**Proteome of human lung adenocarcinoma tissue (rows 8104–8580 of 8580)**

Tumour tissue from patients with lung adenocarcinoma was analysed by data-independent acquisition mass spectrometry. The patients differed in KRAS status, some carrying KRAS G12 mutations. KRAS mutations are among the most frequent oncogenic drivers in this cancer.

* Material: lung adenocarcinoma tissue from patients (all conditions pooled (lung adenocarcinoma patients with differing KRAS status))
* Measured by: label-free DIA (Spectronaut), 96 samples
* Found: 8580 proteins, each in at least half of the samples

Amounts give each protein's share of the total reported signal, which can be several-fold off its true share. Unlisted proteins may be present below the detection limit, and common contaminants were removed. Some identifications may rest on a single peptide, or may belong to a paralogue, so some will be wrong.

| gene name | protein id | abundance (ppm) | seen in |
| --- | --- | --- | --- |
| TYSND1 | Q2T9J0 | 3.2 | 73/96 |
| FBXO28 | Q9NVF7 | 3.2 | 71/96 |
| TAF13 | Q15543 | 3.2 | 64/96 |
| TNFRSF6B | O95407 | 3.2 | 65/96 |
| MROH2B | Q7Z745 | 3.2 | 52/96 |
| PPP1R37 | O75864 | 3.2 | 84/96 |
| SCYL3 | Q8IZE3 | 3.2 | 93/96 |
| LILRB3 | O75022 | 3.2 | 56/96 |
| TRIT1 | Q9H3H1 | 3.2 | 74/96 |
| TMEM186 | Q96B77 | 3.2 | 52/96 |
| PTPRU | Q92729 | 3.2 | 60/96 |
| CARD6 | Q9BX69 | 3.2 | 76/96 |
| GPR39 | O43194 | 3.2 | 54/96 |
| TRAFD1 | O14545 | 3.2 | 96/96 |
| PMP22 | Q01453 | 3.2 | 79/96 |
| IGHE | P01854 | 3.2 | 81/96 |
| TMEM143 | Q96AN5 | 3.2 | 73/96 |
| PAXIP1 | Q6ZW49 | 3.2 | 64/96 |
| ANGPT2 | O15123 | 3.2 | 52/96 |
| BCAS1 | O75363 | 3.2 | 69/96 |
| EYA3 | Q99504 | 3.2 | 85/96 |
| NPR1 | P16066 | 3.1 | 72/96 |
| MKRN1 | Q9UHC7 | 3.1 | 72/96 |
| NRCAM | Q92823 | 3.1 | 52/96 |
| MPLKIP | Q8TAP9 | 3.1 | 51/96 |
| CFAP36 | Q96G28 | 3.1 | 70/96 |
| CRP | P02741 | 3.1 | 61/96 |
| CHEK2 | O96017 | 3.1 | 60/96 |
| GRB10 | Q13322 | 3.1 | 86/96 |
| TIMM17A | Q99595 | 3.1 | 79/96 |
| SYT17 | Q9BSW7 | 3.1 | 51/96 |
| TTF2 | Q9UNY4 | 3.1 | 83/96 |
| SLC16A7 | O60669 | 3.1 | 81/96 |
| IGFLR1 | Q9H665 | 3.1 | 50/96 |
| ZFAND5 | O76080 | 3.1 | 69/96 |
| CLEC5A | Q9NY25 | 3.1 | 51/96 |
| UTP3 | Q9NQZ2 | 3.1 | 72/96 |
| POMK | Q9H5K3 | 3.1 | 81/96 |
| FBXW8 | Q8N3Y1 | 3.1 | 53/96 |
| CROCC2 | H7BZ55 | 3.1 | 58/96 |
| NR2C1 | P13056 | 3.1 | 51/96 |
| SLC6A14 | Q9UN76 | 3.1 | 66/96 |
| CASC3 | O15234 | 3.1 | 93/96 |
| PTGS2 | P35354 | 3.1 | 61/96 |
| PIGQ | Q9BRB3 | 3.1 | 67/96 |
| TRIM11 | Q96F44 | 3.1 | 63/96 |
| MFSD3 | Q96ES6 | 3.1 | 64/96 |
| PRUNE2 | Q8WUY3 | 3.1 | 57/96 |
| GABARAP | O95166 | 3.1 | 66/96 |
| CYP3A5 | P20815 | 3.1 | 54/96 |
| DDX52 | Q9Y2R4 | 3 | 69/96 |
| SLC7A8 | Q9UHI5 | 3 | 50/96 |
| SCGB1D2 | O95969 | 3 | 53/96 |
| CCDC117 | Q8IWD4 | 3 | 79/96 |
| AP4E1 | Q9UPM8 | 3 | 73/96 |
| CD2 | P06729 | 3 | 95/96 |
| KAT6B | Q8WYB5 | 3 | 73/96 |
| LAMC3 | Q9Y6N6 | 3 | 64/96 |
| TRIM33 | Q9UPN9 | 3 | 93/96 |
| AJUBA | Q96IF1 | 3 | 72/96 |
| TEC | P42680 | 3 | 68/96 |
| CEP290 | O15078 | 3 | 49/96 |
| FLVCR2 | Q9UPI3 | 3 | 79/96 |
| ITM2C | Q9NQX7 | 3 | 49/96 |
| USP22 | Q9UPT9 | 3 | 57/96 |
| STEEP1 | Q9H5V9 | 3 | 79/96 |
| SPOCK2 | Q92563 | 3 | 74/96 |
| TAX1BP1 | Q86VP1 | 3 | 71/96 |
| LATS1 | O95835 | 3 | 54/96 |
| RNF41 | Q9H4P4 | 3 | 63/96 |
| DDX31 | Q9H8H2 | 3 | 77/96 |
| PRKAA2 | P54646 | 3 | 54/96 |
| SMPD2 | O60906 | 3 | 87/96 |
| SRD5A3 | Q9H8P0 | 2.9 | 90/96 |
| YIPF2 | Q9BWQ6 | 2.9 | 52/96 |
| QSOX2 | Q6ZRP7 | 2.9 | 89/96 |
| COP1 | Q8NHY2 | 2.9 | 92/96 |
| CCDC80 | Q76M96 | 2.9 | 58/96 |
| PEX10 | O60683 | 2.9 | 67/96 |
| CLDN18 | P56856 | 2.9 | 62/96 |
| SYDE1 | Q6ZW31 | 2.9 | 67/96 |
| PAN3 | Q58A45 | 2.9 | 68/96 |
| TFPT | P0C1Z6 | 2.9 | 83/96 |
| ROR2 | Q01974 | 2.9 | 65/96 |
| PWWP2A | Q96N64 | 2.9 | 72/96 |
| FHL5 | Q5TD97 | 2.9 | 59/96 |
| PLCB1 | Q9NQ66 | 2.9 | 70/96 |
| ZMAT2 | Q96NC0 | 2.9 | 89/96 |
| PCDH7 | O60245 | 2.9 | 69/96 |
| COA1 | Q9GZY4 | 2.9 | 68/96 |
| FASTKD1 | Q53R41 | 2.9 | 69/96 |
| SOWAHD | A6NJG2 | 2.9 | 58/96 |
| SYTL3 | Q4VX76 | 2.9 | 83/96 |
| WNT5B | Q9H1J7 | 2.9 | 49/96 |
| MTMR11 | A4FU01 | 2.9 | 55/96 |
| ZCCHC10 | Q8TBK6 | 2.9 | 48/96 |
| COL8A2 | P25067 | 2.9 | 65/96 |
| CXCR2 | P25025 | 2.9 | 57/96 |
| STXBP4 | Q6ZWJ1 | 2.9 | 49/96 |
| GLIPR1 | P48060 | 2.9 | 56/96 |
| MGRN1 | O60291 | 2.9 | 55/96 |
| SIRT1 | Q96EB6 | 2.8 | 64/96 |
| PIGN | O95427 | 2.8 | 55/96 |
| PTPN18 | Q99952 | 2.8 | 91/96 |
| SMARCAD1 | Q9H4L7 | 2.8 | 89/96 |
| SLC25A26 | Q70HW3 | 2.8 | 66/96 |
| HPSE | Q9Y251 | 2.8 | 57/96 |
| METTL15 | A6NJ78 | 2.8 | 86/96 |
| APBB1 | O00213 | 2.8 | 59/96 |
| FMN1 | Q68DA7 | 2.8 | 58/96 |
| RTKN2 | Q8IZC4 | 2.8 | 64/96 |
| ASAP3 | Q8TDY4 | 2.8 | 48/96 |
| FBXL4 | Q9UKA2 | 2.8 | 50/96 |
| NUPR1 | O60356 | 2.8 | 90/96 |
| FOXO1 | Q12778 | 2.8 | 70/96 |
| NAPB | Q9H115 | 2.8 | 49/96 |
| SHROOM2 | Q13796 | 2.8 | 60/96 |
| TMEM176A | Q96HP8 | 2.7 | 63/96 |
| SIN3B | O75182 | 2.7 | 92/96 |
| SGPP2 | Q8IWX5 | 2.7 | 48/96 |
| ELAC1 | Q9H777 | 2.7 | 53/96 |
| SPAG17 | Q6Q759 | 2.7 | 58/96 |
| PLAU | P00749 | 2.7 | 59/96 |
| HHAT | Q5VTY9 | 2.7 | 51/96 |
| SMC5 | Q8IY18 | 2.7 | 54/96 |
| ELF3 | P78545 | 2.7 | 55/96 |
| SDS | P20132 | 2.7 | 56/96 |
| SMC4 | Q9NTJ3 | 2.7 | 63/96 |
| MGAT5 | Q09328 | 2.7 | 73/96 |
| ZNF644 | Q9H582 | 2.7 | 66/96 |
| DTX3 | Q8N9I9 | 2.7 | 64/96 |
| RNF146 | Q9NTX7 | 2.7 | 67/96 |
| KLHL41 | O60662 | 2.7 | 55/96 |
| EMSY | Q7Z589 | 2.7 | 77/96 |
| ENPP5 | Q9UJA9 | 2.7 | 49/96 |
| NOMO1 | Q15155 | 2.7 | 83/96 |
| IFT80 | Q9P2H3 | 2.7 | 69/96 |
| SCARA5 | Q6ZMJ2 | 2.7 | 48/96 |
| UTP11 | Q9Y3A2 | 2.7 | 67/96 |
| PHF21A | Q96BD5 | 2.7 | 68/96 |
| CDKN1A | P38936 | 2.6 | 56/96 |
| CRY2 | Q49AN0 | 2.6 | 55/96 |
| MEX3D | Q86XN8 | 2.6 | 69/96 |
| JMY | Q8N9B5 | 2.6 | 69/96 |
| DCLK2 | Q8N568 | 2.6 | 90/96 |
| MAPK8 | P45983 | 2.6 | 86/96 |
| NYNRIN | Q9P2P1 | 2.6 | 57/96 |
| KRIT1 | O00522 | 2.6 | 76/96 |
| HECW2 | Q9P2P5 | 2.6 | 80/96 |
| TNRC6B | Q9UPQ9 | 2.6 | 95/96 |
| EEF1AKMT2 | Q5JPI9 | 2.6 | 50/96 |
| UBE2E2 | Q96LR5 | 2.6 | 84/96 |
| KLHL11 | Q9NVR0 | 2.6 | 59/96 |
| IGLV3-27 | P01718 | 2.6 | 54/96 |
| MYO7B | Q6PIF6 | 2.6 | 54/96 |
| SLC2A9 | Q9NRM0 | 2.6 | 71/96 |
| SMAGP | Q0VAQ4 | 2.6 | 50/96 |
| ASB3 | Q9Y575 | 2.6 | 77/96 |
| KIAA1210 | Q9ULL0 | 2.6 | 78/96 |
| PHLDB2 | Q86SQ0 | 2.6 | 55/96 |
| CCND1 | P24385 | 2.6 | 60/96 |
| ABCC6 | O95255 | 2.6 | 50/96 |
| PGAP1 | Q75T13 | 2.6 | 66/96 |
| DOLPP1 | Q86YN1 | 2.6 | 71/96 |
| CDK13 | Q14004 | 2.6 | 79/96 |
| EAPP | Q56P03 | 2.6 | 57/96 |
| WASH6P | Q9NQA3 | 2.6 | 73/96 |
| SAP30 | O75446 | 2.6 | 59/96 |
| SHROOM1 | Q2M3G4 | 2.6 | 56/96 |
| FAT1 | Q14517 | 2.6 | 63/96 |
| RNF115 | Q9Y4L5 | 2.6 | 62/96 |
| BEGAIN | Q9BUH8 | 2.6 | 78/96 |
| GINS3 | Q9BRX5 | 2.6 | 75/96 |
| TBC1D16 | Q8TBP0 | 2.5 | 57/96 |
| SLC23A2 | Q9UGH3 | 2.5 | 58/96 |
| SLC4A7 | Q9Y6M7 | 2.5 | 85/96 |
| NANP | Q8TBE9 | 2.5 | 62/96 |
| ZNF316 | A6NFI3 | 2.5 | 61/96 |
| ETNK1 | Q9HBU6 | 2.5 | 75/96 |
| TMEM237 | Q96Q45 | 2.5 | 62/96 |
| IFT22 | Q9H7X7 | 2.5 | 55/96 |
| METTL2B | Q6P1Q9 | 2.5 | 60/96 |
| TTC26 | TTC26 | 2.5 | 69/96 |
| EHBP1 | Q8NDI1 | 2.5 | 76/96 |
| RET | P07949 | 2.5 | 87/96 |
| RB1CC1 | Q8TDY2 | 2.5 | 73/96 |
| RUBCN | Q92622 | 2.5 | 82/96 |
| PEMT | Q9UBM1 | 2.5 | 52/96 |
| MED28 | Q9H204 | 2.5 | 54/96 |
| IGSF3 | O75054 | 2.5 | 63/96 |
| MLXIP | Q9HAP2 | 2.5 | 77/96 |
| HEG1 | Q9ULI3 | 2.5 | 53/96 |
| PDE2A | O00408 | 2.5 | 55/96 |
| NUDT15 | Q9NV35 | 2.5 | 70/96 |
| CTDSPL | O15194 | 2.5 | 57/96 |
| CACTIN | Q8WUQ7 | 2.4 | 63/96 |
| FOXP4 | Q8IVH2 | 2.4 | 75/96 |
| SLCO3A1 | Q9UIG8 | 2.4 | 77/96 |
| SLC7A6 | Q92536 | 2.4 | 78/96 |
| HBM | Q6B0K9 | 2.4 | 70/96 |
| AKAP11 | Q9UKA4 | 2.4 | 50/96 |
| CEP131 | Q9UPN4 | 2.4 | 70/96 |
| MTCL1 | Q9Y4B5 | 2.4 | 52/96 |
| KMT2D | O14686 | 2.4 | 93/96 |
| LPAR2 | Q9HBW0 | 2.4 | 86/96 |
| TAB2 | Q9NYJ8 | 2.4 | 88/96 |
| NPRL2 | Q8WTW4 | 2.4 | 65/96 |
| FAIM | Q9NVQ4 | 2.4 | 61/96 |
| SSBP2 | P81877 | 2.4 | 73/96 |
| RFXANK | O14593 | 2.4 | 89/96 |
| CCDC28A | Q8IWP9 | 2.3 | 80/96 |
| OXLD1 | Q5BKU9 | 2.3 | 50/96 |
| CARD9 | Q9H257 | 2.3 | 73/96 |
| CADM3 | Q8N126 | 2.3 | 58/96 |
| PAPOLG | Q9BWT3 | 2.3 | 71/96 |
| ZNF740 | Q8NDX6 | 2.3 | 89/96 |
| LCAT | P04180 | 2.3 | 56/96 |
| XXYLT1 | Q8NBI6 | 2.3 | 64/96 |
| RAI1 | Q7Z5J4 | 2.3 | 55/96 |
| URB1 | O60287 | 2.3 | 52/96 |
| DTX2 | Q86UW9 | 2.3 | 48/96 |
| YEATS2 | Q9ULM3 | 2.3 | 51/96 |
| PCDH12 | Q9NPG4 | 2.3 | 49/96 |
| MYOZ1 | Q9NP98 | 2.3 | 67/96 |
| CXCR4 | P61073 | 2.3 | 78/96 |
| MNT | Q99583 | 2.3 | 60/96 |
| DEFA3 | P59666 | 2.3 | 73/96 |
| C1orf50 | Q9BV19 | 2.3 | 56/96 |
| HERC2 | O95714 | 2.3 | 88/96 |
| TAF1L | Q8IZX4 | 2.3 | 59/96 |
| CPEB2 | Q7Z5Q1 | 2.2 | 70/96 |
| PTS | Q03393 | 2.2 | 52/96 |
| ARHGAP21 | Q5T5U3 | 2.2 | 60/96 |
| NOL4L | Q96MY1 | 2.2 | 57/96 |
| TMEM87B | Q96K49 | 2.2 | 76/96 |
| KYAT1 | Q16773 | 2.2 | 62/96 |
| NR2F6 | P10588 | 2.2 | 65/96 |
| GCNT3 | O95395 | 2.2 | 55/96 |
| CXCL14 | O95715 | 2.2 | 53/96 |
| DNAJC12 | Q9UKB3 | 2.2 | 62/96 |
| ANO8 | Q9HCE9 | 2.2 | 69/96 |
| TAMALIN | Q7Z6J2 | 2.2 | 56/96 |
| PMS2P11 | Q13670 | 2.2 | 61/96 |
| OSCAR | Q8IYS5 | 2.2 | 57/96 |
| GXYLT2 | A0PJZ3 | 2.2 | 81/96 |
| FZD7 | O75084 | 2.2 | 71/96 |
| UBXN10 | Q96LJ8 | 2.2 | 63/96 |
| PLIN4 | Q96Q06 | 2.2 | 63/96 |
| HDAC4 | P56524 | 2.2 | 77/96 |
| CYP4F11 | Q9HBI6 | 2.2 | 50/96 |
| FAM13A | O94988 | 2.2 | 48/96 |
| CCDC85C | A6NKD9 | 2.2 | 67/96 |
| RGS12 | O14924 | 2.2 | 69/96 |
| KMT2B | Q9UMN6 | 2.1 | 75/96 |
| ATXN7 | O15265 | 2.1 | 60/96 |
| ARHGAP32 | A7KAX9 | 2.1 | 55/96 |
| PCDH18 | Q9HCL0 | 2.1 | 51/96 |
| ICAM5 | Q9UMF0 | 2.1 | 55/96 |
| SIRT6 | Q8N6T7 | 2.1 | 76/96 |
| ZG16B | Q96DA0 | 2.1 | 66/96 |
| AMOT | Q4VCS5 | 2.1 | 68/96 |
| CGREF1 | Q99674 | 2.1 | 71/96 |
| KCTD7 | Q96MP8 | 2.1 | 74/96 |
| SMPD3 | Q9NY59 | 2.1 | 65/96 |
| UBXN2A | P68543 | 2.1 | 65/96 |
| HMGN3 | Q15651 | 2.1 | 83/96 |
| ATAD2 | Q6PL18 | 2.1 | 50/96 |
| PPP1R13B | Q96KQ4 | 2.1 | 49/96 |
| CPXM2 | Q8N436 | 2.1 | 53/96 |
| AZI2 | Q9H6S1 | 2.1 | 66/96 |
| MAFK | O60675 | 2.1 | 69/96 |
| ABHD3 | Q8WU67 | 2.1 | 48/96 |
| PDE8A | O60658 | 2.1 | 53/96 |
| MTRF1L | Q9UGC7 | 2.1 | 70/96 |
| SH3RF1 | Q7Z6J0 | 2.1 | 65/96 |
| CDC42SE1 | Q9NRR8 | 2 | 78/96 |
| ROBO2 | Q9HCK4 | 2 | 68/96 |
| ENTPD3 | O75355 | 2 | 73/96 |
| SASH1 | O94885 | 2 | 55/96 |
| RIN2 | Q8WYP3 | 2 | 58/96 |
| TTC33 | Q6PID6 | 2 | 65/96 |
| ABL1 | P00519 | 2 | 84/96 |
| FBXW5 | Q969U6 | 2 | 49/96 |
| CARD10 | Q9BWT7 | 2 | 63/96 |
| SHROOM3 | Q8TF72 | 2 | 66/96 |
| SYBU | Q9NX95 | 2 | 60/96 |
| TSEN2 | Q8NCE0 | 2 | 49/96 |
| SOX9 | P48436 | 2 | 54/96 |
| TREM2 | Q9NZC2 | 2 | 54/96 |
| SHC2 | P98077 | 1.9 | 85/96 |
| DGCR8 | Q8WYQ5 | 1.9 | 49/96 |
| KRI1 | Q8N9T8 | 1.9 | 56/96 |
| EGFL7 | Q9UHF1 | 1.9 | 73/96 |
| ARMC5 | Q96C12 | 1.9 | 60/96 |
| PEX26 | Q7Z412 | 1.9 | 68/96 |
| LRRC58 | Q96CX6 | 1.9 | 70/96 |
| SH2D2A | Q9NP31 | 1.9 | 54/96 |
| BCAR3 | O75815 | 1.9 | 49/96 |
| ANGPTL4 | Q9BY76 | 1.9 | 48/96 |
| ZNF451 | Q9Y4E5 | 1.9 | 57/96 |
| KLF16 | Q9BXK1 | 1.9 | 78/96 |
| GEMIN7 | Q9H840 | 1.9 | 53/96 |
| SPATA16 | Q9BXB7 | 1.9 | 62/96 |
| ZNF574 | Q6ZN55 | 1.9 | 60/96 |
| ADAM28 | Q9UKQ2 | 1.9 | 50/96 |
| SCAP | Q12770 | 1.9 | 63/96 |
| REPIN1 | Q9BWE0 | 1.8 | 92/96 |
| ZCCHC17 | Q9NP64 | 1.8 | 48/96 |
| SLC12A6 | Q9UHW9 | 1.8 | 82/96 |
| RNLS | Q5VYX0 | 1.8 | 48/96 |
| AFAP1 | Q8N556 | 1.8 | 64/96 |
| EXPH5 | Q8NEV8 | 1.8 | 68/96 |
| SCAND1 | P57086 | 1.8 | 49/96 |
| ETV3 | P41162 | 1.8 | 64/96 |
| MDFIC | Q9P1T7 | 1.8 | 56/96 |
| ARMC9 | Q7Z3E5 | 1.8 | 51/96 |
| ASB4 | Q9Y574 | 1.8 | 54/96 |
| IGLV10-54 | A0A075B6I4 | 1.8 | 62/96 |
| TNK2 | Q07912 | 1.8 | 51/96 |
| SHB | Q15464 | 1.8 | 64/96 |
| PCP4L1 | A6NKN8 | 1.8 | 65/96 |
| TRAM2 | Q15035 | 1.8 | 49/96 |
| KLF5 | Q13887 | 1.8 | 48/96 |
| STK32C | Q86UX6 | 1.8 | 52/96 |
| INTS12 | Q96CB8 | 1.8 | 80/96 |
| WDR89 | Q96FK6 | 1.7 | 56/96 |
| BTN3A1 | O00481 | 1.7 | 50/96 |
| NBL1 | P41271 | 1.7 | 71/96 |
| LRRC28 | Q86X40 | 1.7 | 53/96 |
| GRK3 | P35626 | 1.7 | 72/96 |
| RWDD2B | P57060 | 1.7 | 62/96 |
| TGFBR3 | Q03167 | 1.7 | 58/96 |
| IL13RA2 | Q14627 | 1.6 | 54/96 |
| WNT11 | O96014 | 1.6 | 48/96 |
| RIPOR2 | Q9Y4F9 | 1.6 | 57/96 |
| CHST6 | Q9GZX3 | 1.6 | 51/96 |
| NDST2 | P52849 | 1.6 | 75/96 |
| CCDC149 | Q6ZUS6 | 1.6 | 73/96 |
| PNMA8B | Q9ULN7 | 1.6 | 69/96 |
| CDK17 | Q00537 | 1.6 | 58/96 |
| H2BC5 | P58876 | 1.6 | 48/96 |
| MPHOSPH10 | O00566 | 1.6 | 64/96 |
| SLC26A2 | P50443 | 1.6 | 51/96 |
| IFT20 | Q8IY31 | 1.6 | 55/96 |
| LRCH2 | Q5VUJ6 | 1.6 | 52/96 |
| EFNB2 | P52799 | 1.6 | 62/96 |
| LYRM9 | A8MSI8 | 1.6 | 52/96 |
| SMIM13 | P0DJ93 | 1.6 | 55/96 |
| KDM4B | O94953 | 1.6 | 54/96 |
| TMUB2 | Q71RG4 | 1.6 | 63/96 |
| MFSD9 | Q8NBP5 | 1.6 | 86/96 |
| UIMC1 | Q96RL1 | 1.6 | 83/96 |
| TRAF3IP1 | Q8TDR0 | 1.6 | 71/96 |
| ZC3H12D | A2A288 | 1.6 | 48/96 |
| TXNL4B | Q9NX01 | 1.6 | 75/96 |
| GATAD1 | Q8WUU5 | 1.5 | 59/96 |
| OBSL1 | O75147 | 1.5 | 54/96 |
| ST6GALNAC5 | Q9BVH7 | 1.5 | 67/96 |
| TIPIN | Q9BVW5 | 1.5 | 54/96 |
| SIDT1 | Q9NXL6 | 1.5 | 48/96 |
| OCC1 | Q8TAD7 | 1.5 | 60/96 |
| KIFC1 | Q9BW19 | 1.5 | 51/96 |
| TLK1 | Q9UKI8 | 1.5 | 60/96 |
| VAV3 | Q9UKW4 | 1.5 | 74/96 |
| TBC1D14 | Q9P2M4 | 1.5 | 71/96 |
| TAF9B | Q9HBM6 | 1.5 | 63/96 |
| BLNK | Q8WV28 | 1.5 | 51/96 |
| PMS2 | P54278 | 1.5 | 55/96 |
| REM1 | O75628 | 1.5 | 48/96 |
| DKK2 | Q9UBU2 | 1.5 | 49/96 |
| MED21 | Q13503 | 1.5 | 58/96 |
| IGHV2-5 | P01817 | 1.5 | 54/96 |
| BRD7 | Q9NPI1 | 1.5 | 77/96 |
| SSBP4 | Q9BWG4 | 1.5 | 49/96 |
| POT1 | Q9NUX5 | 1.5 | 56/96 |
| SIKE1 | Q9BRV8 | 1.4 | 52/96 |
| MCRS1 | Q96EZ8 | 1.4 | 49/96 |
| TUSC1 | Q2TAM9 | 1.4 | 54/96 |
| GBP7 | Q8N8V2 | 1.4 | 50/96 |
| CLEC4A | Q9UMR7 | 1.4 | 54/96 |
| PLEKHA3 | Q9HB20 | 1.4 | 50/96 |
| SPTBN4 | Q9H254 | 1.4 | 51/96 |
| PRIM2 | P49643 | 1.4 | 58/96 |
| KNTC1 | P50748 | 1.4 | 50/96 |
| GTPBP2 | Q9BX10 | 1.4 | 59/96 |
| SAMD12 | Q8N8I0 | 1.4 | 61/96 |
| TRPC4AP | Q8TEL6 | 1.4 | 56/96 |
| OPHN1 | O60890 | 1.4 | 54/96 |
| RBBP8NL | Q8NC74 | 1.4 | 50/96 |
| ST7 | Q9NRC1 | 1.3 | 72/96 |
| RAB11FIP2 | Q7L804 | 1.3 | 64/96 |
| CYP2J2 | P51589 | 1.3 | 52/96 |
| SLC39A8 | Q9C0K1 | 1.3 | 53/96 |
| MYO10 | Q9HD67 | 1.3 | 61/96 |
| ERF | P50548 | 1.3 | 49/96 |
| ATP23 | Q9Y6H3 | 1.3 | 48/96 |
| NAV2 | Q8IVL1 | 1.3 | 49/96 |
| ALS2 | Q96Q42 | 1.3 | 49/96 |
| CLCN6 | P51797 | 1.3 | 56/96 |
| CHAF1B | Q13112 | 1.3 | 55/96 |
| CDK5RAP1 | Q96SZ6 | 1.3 | 52/96 |
| GLB1L2 | Q8IW92 | 1.3 | 54/96 |
| EPB41L4B | Q9H329 | 1.3 | 51/96 |
| KIF27 | Q86VH2 | 1.2 | 48/96 |
| ZNF618 | Q5T7W0 | 1.2 | 49/96 |
| GMCL1 | Q96IK5 | 1.2 | 48/96 |
| PLEKHH2 | Q8IVE3 | 1.2 | 59/96 |
| TMEM260 | Q9NX78 | 1.2 | 54/96 |
| MID1IP1 | Q9NPA3 | 1.2 | 56/96 |
| ZFYVE27 | Q5T4F4 | 1.2 | 49/96 |
| IL1R1 | P14778 | 1.2 | 61/96 |
| THAP12 | O43422 | 1.1 | 48/96 |
| MAGED1 | Q9Y5V3 | 1.1 | 80/96 |
| ZNF131 | P52739 | 1.1 | 72/96 |
| PRR12 | Q9ULL5 | 1.1 | 68/96 |
| CCDC8 | Q9H0W5 | 1.1 | 69/96 |
| MAZ | P56270 | 1.1 | 83/96 |
| MED13 | Q9UHV7 | 1.1 | 50/96 |
| KIFC3 | Q9BVG8 | 1.1 | 61/96 |
| RASEF | Q8IZ41 | 1.1 | 72/96 |
| DNMBP | Q6XZF7 | 1.1 | 49/96 |
| PJA1 | Q8NG27 | 1.1 | 71/96 |
| MCRIP2 | Q9BUT9 | 1 | 59/96 |
| GIMAP2 | Q9UG22 | 1 | 73/96 |
| KLRG2 | A4D1S0 | 1 | 51/96 |
| ARAP2 | Q8WZ64 | 1 | 56/96 |
| TBX3 | O15119 | 1 | 53/96 |
| MCC | P23508 | 0.99 | 51/96 |
| TUBGCP5 | Q96RT8 | 0.99 | 49/96 |
| UBXN8 | O00124 | 0.98 | 55/96 |
| FZR1 | Q9UM11 | 0.97 | 57/96 |
| CHTF18 | Q8WVB6 | 0.97 | 59/96 |
| YAF2 | Q8IY57 | 0.96 | 69/96 |
| KANSL2 | Q9H9L4 | 0.94 | 58/96 |
| ARID3A | Q99856 | 0.93 | 59/96 |
| C1orf21 | Q9H246 | 0.92 | 52/96 |
| TCHP | Q9BT92 | 0.91 | 53/96 |
| DCUN1D4 | Q92564 | 0.89 | 48/96 |
| TREM1 | Q9NP99 | 0.87 | 54/96 |
| SP4 | Q02446 | 0.84 | 67/96 |
| ATF7IP2 | Q5U623 | 0.82 | 62/96 |
| GPATCH2 | Q9NW75 | 0.81 | 51/96 |
| TTC17 | Q96AE7 | 0.77 | 63/96 |
| STK33 | Q9BYT3 | 0.76 | 56/96 |
| TMCO6 | Q96DC7 | 0.76 | 62/96 |
| ZNF414 | Q96IQ9 | 0.73 | 51/96 |
| C1orf210 | Q8IVY1 | 0.71 | 65/96 |
| TNFRSF10C | O14798 | 0.71 | 58/96 |
| STAP1 | Q9ULZ2 | 0.7 | 50/96 |
| SS18L1 | O75177 | 0.69 | 60/96 |
| FEM1B | Q9UK73 | 0.67 | 52/96 |
| SREK1IP1 | Q8N9Q2 | 0.62 | 48/96 |
| RPAP2 | Q8IXW5 | 0.62 | 64/96 |
| CD69 | Q07108 | 0.58 | 51/96 |
| VOPP1 | Q96AW1 | 0.58 | 64/96 |
| TANGO6 | Q9C0B7 | 0.56 | 48/96 |
| PDZD2 | O15018 | 0.55 | 54/96 |
| STK16 | O75716 | 0.55 | 66/96 |
| ZBTB14 | O43829 | 0.53 | 59/96 |
| NOM1 | Q5C9Z4 | 0.49 | 55/96 |
| SC5D | O75845 | 0.47 | 55/96 |
| ID1 | P41134 | 0.45 | 51/96 |
| ZNF658 | Q5TYW1 | 0.44 | 61/96 |
| ZNF217 | O75362 | 0.44 | 60/96 |
| TIAM1 | Q13009 | 0.43 | 49/96 |
| RHOJ | Q9H4E5 | 0.43 | 49/96 |
| ERICH1 | Q86X53 | 0.41 | 51/96 |
| WDSUB1 | Q8N9V3 | 0.39 | 50/96 |
| TNRC6A | Q8NDV7 | 0.37 | 57/96 |
| RNF168 | Q8IYW5 | 0.35 | 57/96 |
| XRRA1 | Q6P2D8 | 0.32 | 48/96 |
| SLC39A9 | Q9NUM3 | 0.31 | 66/96 |
| MLLT6 | P55198 | 0.28 | 50/96 |
| GYPA | P02724 | 0.26 | 51/96 |
| MT1E | P04732 | 0.21 | 53/96 |
| ZBTB17 | Q13105 | 0.19 | 50/96 |
| GPBP1 | Q86WP2 | 0.12 | 49/96 |